Escherichia coli Oxalyl-CoA decarboxylase (oxc) [P0AFI0]

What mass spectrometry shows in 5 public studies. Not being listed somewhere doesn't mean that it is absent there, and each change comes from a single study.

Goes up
Escherichia coli K-12 cells | valine added vs no addition, editing-deficient IleRS | 1.6× (n=4)
soluble fraction of E. coli delta metC cells grown in minimal medium to stationary phase | Resc4 expression vs natural metC expression | quantified only in Resc4 soluble (n=3)
human SNU-C5 colorectal cancer cells | EPEC-0 infection (2 h) vs uninfected | 6.2× (n=2)
human SNU-C5 colorectal cancer cells | EPEC-1 infection (2 h) vs uninfected | 80× (n=2)
human SNU-C5 colorectal cancer cells | EPEC-2 infection (2 h) vs uninfected | 19× (n=2)
human SNU-C5 colorectal cancer cells | EPEC-1 TirAA infection (2 h) vs uninfected | 140× (n=2)

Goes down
Escherichia coli ATCC 25922 grown to early stationary phase in Mueller-Hinton broth | nitroxoline-resistant mutant M1 vs wild type | quantified only in wild type (n=4)
Escherichia coli ATCC 25922 grown to early stationary phase in Mueller-Hinton broth | nitroxoline-resistant mutant M7 vs wild type | quantified only in wild type (n=4)
Escherichia coli ATCC 25922 grown to early stationary phase in Mueller-Hinton broth | nitroxoline-resistant mutant M10 vs wild type | quantified only in wild type (n=4)
Escherichia coli ATCC 25922 cells grown in LB to early stationary phase | corramycin (0.125x MIC) vs DMSO | 2.4× (n=4)